# N-Monomethylarginine

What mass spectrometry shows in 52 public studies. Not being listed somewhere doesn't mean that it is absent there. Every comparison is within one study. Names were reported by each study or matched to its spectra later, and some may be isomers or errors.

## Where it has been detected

• blood serum (Mus musculus): 5 studies
• cecal contents (Mus musculus): 5 studies
• blood plasma (Mus musculus): 5 studies
• blood plasma (Homo sapiens): 4 studies
• feces (Homo sapiens): 3 studies
• heart (Mus musculus): 3 studies
• liver (Mus musculus): 3 studies
• colon contents (Mus musculus): 2 studies
• feces (microbial community with Homo sapiens): 2 studies
• edible part (Allium cepa): 1 study
• edible part (Allium sativum): 1 study
• whole plant (Arabidopsis thaliana): 1 study
• cultured cells (Bacteroides fragilis): 1 study
• cultured cells (Bacteroides thetaiotaomicron): 1 study
• edible part (Beta vulgaris): 1 study
• several tissues (Callistemon rigidus): 1 study
• MDCK cells (Canis lupus familiaris): 1 study
• edible part (Capsicum annuum): 1 study
• edible part (Cicer arietinum): 1 study
• plant extract (Cyrtopodium glutiniferum): 1 study
• edible part (Daucus carota): 1 study
• head (Drosophila melanogaster): 1 study
• cultured cells (Eggerthella lenta): 1 study
• cultured cells (Fusobacterium nucleatum): 1 study
• edible part (Glycine max): 1 study
• blood serum (Homo sapiens): 1 study
• blood serum (Homo sapiens with Plasmodium falciparum): 1 study
• liver (Homo sapiens): 1 study
• fallopian tube epithelial cells (Homo sapiens): 1 study
• ovarian cancer cells (Homo sapiens): 1 study
• A549 cells (Homo sapiens): 1 study
• A549 cells (Homo sapiens with Rickettsia parkeri): 1 study
• urine (Homo sapiens): 1 study
• 143B cells (Homo sapiens): 1 study
• 143B cells (Homo sapiens with Saccharomyces cerevisiae): 1 study
• cultured cells (Komagataella phaffii): 1 study
• edible part (Lactuca sativa): 1 study
• bone marrow-derived macrophages (Mus musculus): 1 study
• small intestinal content (Mus musculus): 1 study
• placenta (Mus musculus): 1 study
• brain (Mus musculus): 1 study
• cecal contents (Mus musculus with Clostridioides difficile): 1 study
• blood plasma (Mus musculus with Plasmodium chabaudi): 1 study
• cecum (Mus musculus): 1 study
• spleen B cells (Mus musculus): 1 study
• cecal contents (Mus musculus with Eggerthella lenta): 1 study
• large intestine contents (Mus musculus): 1 study
• large intestine contents (Mus musculus with Eggerthella lenta): 1 study
• small intestine contents (Mus musculus): 1 study
• small intestine contents (Mus musculus with Eggerthella lenta): 1 study
• cultured kidney cells (Mus musculus): 1 study
• colon mucosa (Mus musculus): 1 study
• stomach contents (Mus musculus): 1 study
• proximal small intestine contents (Mus musculus): 1 study
• mid small intestine contents (Mus musculus): 1 study
• distal small intestine contents (Mus musculus): 1 study
• cerebral cortex (Mus musculus): 1 study
• gastrocnemius muscle (Mus musculus): 1 study
• portal vein plasma (Mus musculus): 1 study
• edible part (Musa acuminata): 1 study
• edible part (Ocimum basilicum): 1 study
• rumen fluid (Ovis aries): 1 study
• plant tissue (Persicaria chinensis): 1 study
• edible part (Phaseolus vulgaris): 1 study
• leaf (Piper methysticum): 1 study
• hippocampus (Rattus norvegicus): 1 study
• cultured cells (Saccharomyces cerevisiae): 1 study
• edible part (Solanum lycopersicum): 1 study
• edible part (Solanum tuberosum): 1 study
• plant tissue (Stemona japonica): 1 study
• cultured cells (Veillonella parvula): 1 study
• kernel (Zea mays): 1 study
• edible part (Zea mays): 1 study
• stool (microbial community with Homo sapiens): 1 study

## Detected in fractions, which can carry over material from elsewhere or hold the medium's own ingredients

• cultured cells, culture medium (Eggerthella lenta): 1 study
• cultured cells, culture medium (Veillonella parvula): 1 study

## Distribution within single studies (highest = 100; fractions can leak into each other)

• Mus musculus: pons 100, thalamus 91, midbrain 89, medulla 66, down to hippocampus 28

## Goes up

• amoxicillin vs vehicle [luminal contents of the cecum of C57BL/6 mice]: 2.2x (n=6)
• 48 h vs 6 h of growth in Mega-R medium [anaerobic liquid cultures of Eggerthella lenta (cells and medium)]: 1.7x (n=3)
• age 6 months vs birth [feces of infants and young children]: 1.5x (n=40)
• glial Ak1 knockdown vs control [heads of adult Drosophila melanogaster]: 1.6x (n=3)

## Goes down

• low-fiber purified diet vs chow, both with anti-PD-1 [serum of female C57BL/6J mice bearing subcutaneous tumors]: 1.7x (n=8)
• 12 h after C. difficile challenge vs before challenge [cecal content of cefoperazone-treated adult C57BL/6 mice]: 1.5x (n=7)
• 48 h vs 6 h of growth in CHG medium [anaerobic liquid cultures of Fusobacterium nucleatum (cells and medium)]: 1.5x (n=3)
• exclusive enteral nutrition diet vs omnivore diet [stool of healthy adult volunteers]: 1.5x (n=10)
• daytime feeding vs night feeding, collected at ZT23 [liver of adult male C57BL/6 mice]: 2.5x (n=3)